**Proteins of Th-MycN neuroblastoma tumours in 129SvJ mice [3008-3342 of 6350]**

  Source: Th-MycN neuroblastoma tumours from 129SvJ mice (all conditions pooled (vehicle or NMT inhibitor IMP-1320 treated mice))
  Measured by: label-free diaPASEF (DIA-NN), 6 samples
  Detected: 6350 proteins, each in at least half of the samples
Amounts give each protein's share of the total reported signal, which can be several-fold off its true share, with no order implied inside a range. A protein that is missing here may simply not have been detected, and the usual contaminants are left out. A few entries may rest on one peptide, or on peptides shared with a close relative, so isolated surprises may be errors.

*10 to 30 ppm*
  Aars2
  Acaca
  Acad10
  Acbd6
  Acsl1
  Adpgk
  Afg3l2
  Ag2
  Agap1
  Agps
  Ahctf1
  Ammecr1l
  Amt
  Anapc2
  Ankle2
  Ankrd40
  Anln
  Anxa4
  Apoo
  Aqp1
  Arb2a
  Arfip1
  Arfip2
  Arhgef7
  Arid1b
  Arl2bp
  Arl6
  Armt1
  Arsa
  Ascc1
  Asf1b
  Atf7ip
  Atp6v0a1
  Atp6v0c
  Aven
  Bag2
  Bag4
  Banf1
  Bcl2l13
  Bnip1
  Brap
  Brd8
  Camk2g
  Camp
  Camsap1
  Cbl
  Ccdc86
  Ccna2
  Cd38
  Cd47
  Cenpv
  Chm
  Chmp7
  Ciao3
  Cisd1
  Cisd2
  Clpb
  Col12a1
  Col6a2
  Cops7b
  Copz2
  Coq4
  Cpb2
  Cpd
  Cpne1
  Cpsf2
  Cpsf7
  Crp
  Ctcf
  Cth
  Cul4a
  Cutc
  Dkc1
  Dna2
  Dnaja3
  Dnase2
  Dpp8
  Dusp12
  Eef1akmt4
  Eif2b5
  Eif4ebp1
  Epm2aip1
  Epn1
  Ergic1
  Eri1
  Ezh2
  F12
  Fam120c
  Fars2
  Fbll1
  Fermt3
  Fhl3
  Fkbp7
  Foxk1
  Frg1
  Fyttd1
  Gab2
  Galm
  Galns
  Gatb
  Gemin5
  Ggct
  Ggh
  Glg1
  Gnl2
  Golph3
  Grap2
  Gsr
  Gsta2/Gsta1
  Gstt2
  Gtf3c4
  H1-0
  Hexim1
  Hif1an
  Hikeshi
  Hmbox1
  Hmg20a
  Hpcal1
  Hspa12a
  Hspa2
  Hspb8
  Ifi204
  Igf2bp3
  Ikbkg
  Il16
  Il18bp
  Irf2bpl
  Itga5
  Jmjd6
  Kbtbd2
  Kdm3b
  Kif5a
  Klhdc2
  Leo1
  Lgals7
  Lgals9
  Lnpep
  Lrp1
  Lrrc40
  Lsp1
  Luc7l2
  Lxn
  Lyrm4
  M6pr
  Macroh2a1
  Maged1
  Man2a1
  Map2k1
  Map2k4
  Map4k4
  Map7d2
  Mavs
  Max
  Med9
  Mettl13
  Mnd1
  Mob2
  Mogs
  Mrpl17
  Mrpl20
  Mrpl3
  Mrpl42
  Mrpl52
  Mrps10
  Mrps24
  Mrps33
  Mrps5
  Msi1
  Mtatp6
  Mtco1
  Mtmr2
  Mtmr7
  Mtmr9
  Mtx2
  Myo15a
  Myo1e
  Naa35
  Nacad
  Nap1l5
  Ncoa6
  Nde1
  Ndn
  Ndufa1
  Ndufa3
  Ndufb4
  Negr1
  Neo1
  Nes
  Nid2
  Nifk
  Nmd3
  Nop53
  Nptn
  Nrbp1
  Nsdhl
  Nubp2
  Nudt12
  Nup54
  Oplah
  P01806 – Ig heavy chain V region 441
  Pacs1
  Pals2
  Pank1
  Pcid2
  Pck1
  Pcyox1l
  Pdcd6ip
  Pdcl
  Pdk1
  Pds5b
  Pdxdc1
  Pdzd11
  Pik3c3
  Pitpna
  Pkia
  Plcg2
  Plekho2
  Plxnb2
  Pno1
  Pomp
  Pon1
  Pop4
  Pou3f2
  Prelp
  Ptbp3
  Ptgr1
  Pus10
  Q3UE31 – Uncharacterized protein KIAA0930 homolog
  Q8C3W1 – Uncharacterized protein C1orf198 homolog
  Q9CWU4 – UPF0690 protein C1orf52 homolog
  Rab12
  Rab39b
  Rabep2
  Rad18
  Rad21
  Rbm42
  Rbm5
  Rbm7
  Rbms3/Rbms1
  Rbp7
  Rer1
  Rere
  Rhot1
  Ric8b
  Rif1
  Rmdn3
  Rpap3
  Rps6kb1
  Rrp12
  S100a9
  Scamp3
  Scarb2
  Scfd1
  Sdhaf4
  Sec14l2
  Sec16a
  Selenop
  Serpina10
  Serpinb2
  Sgtb
  Sh3bgrl2
  Sh3kbp1
  Sin3a
  Smarcd1
  Smarcd2
  Smyd1
  Snapin
  Snx12
  Snx6
  Sod3
  Sorbs1
  Sorbs2
  Spast
  Spcs1
  Spcs2
  Spindoc
  Spock1
  Spp2
  Spryd7
  Spta1
  Stag1
  Stard10
  Stk24
  Stk4
  Stom
  Stt3a
  Stx12
  Supt6h
  Surf2
  Syngr3
  Synrg
  Taok1
  Tbc1d13
  Tcaf1
  Tcf3
  Tcf4
  Tdg
  Tdp1
  Tdrd3
  Tead1
  Terf2
  Tfap2b
  Thoc1
  Thoc7
  Timm23
  Tjp1
  Tkfc
  Tln2
  Tm9sf2
  Tmem109
  Tnc
  Tnks1bp1
  Top3b
  Trappc2
  Trappc5
  Triap1
  Trim32
  Ttl
  Tub
  Ubr2
  Ufc1
  Ugdh
  Uri1
  Vma21
  Vps37b
  Wdfy1
  Wdr18
  Wdr74
  Wdr89
  Xab2
  Yju2
  Yme1l1
  Ythdc1
  Yy1
  Zwint